**ribH 6,7-dimethyl-8-ribityllumazine synthase in Bacillus subtilis [P11998]**

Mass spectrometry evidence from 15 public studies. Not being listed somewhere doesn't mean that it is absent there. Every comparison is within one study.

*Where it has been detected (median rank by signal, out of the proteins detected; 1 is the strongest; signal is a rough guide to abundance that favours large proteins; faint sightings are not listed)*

• pellicle biofilm  rank 220 of 2500 (1 study)
• spores and germinating cells  rank 180 of 1500 (1 study)
• cultured cells  rank 280 of 1600 (9 studies, middle half 250 to 410)
• spores  rank 310 of 1500 (2 studies, 250 to 360)

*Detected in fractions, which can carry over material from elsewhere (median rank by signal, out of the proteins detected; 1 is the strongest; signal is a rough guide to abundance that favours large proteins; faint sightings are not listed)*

• cultured cells, culture medium  rank 35 of 120 (1 study)
• cultured cells, soluble fraction  rank 220 of 1700 (1 study)
• cultured cells, cytosol  rank 180 of 930 (2 studies, 130 to 230)

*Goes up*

• 30 min at 54 °C vs before heat shock, wild type — Bacillus subtilis cultures grown in LB medium at 37 °C — 2.4-fold (n=3)
• transition phase vs late exponential phase, wild type — Bacillus subtilis 168 cells grown in LB — 2-fold (n=4)
• transition phase vs late exponential phase, ymcA deletion — Bacillus subtilis 168 cells grown in LB — 2.3-fold (n=4)
• 20 h vs 8 h of biofilm growth — pellicle biofilm of Bacillus subtilis NCIB 3610 — 2-fold (n=3)
• 32 h vs 8 h of biofilm growth — pellicle biofilm of Bacillus subtilis NCIB 3610 — 2.1-fold (n=3)

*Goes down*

• ymcA deletion vs wild type, late exponential phase — Bacillus subtilis 168 cells grown in LB — 1.6-fold (n=4)
• ymcA deletion vs (p)ppGpp0 parent, late exponential phase — Bacillus subtilis 168 cells grown in LB — 1.5-fold (n=4)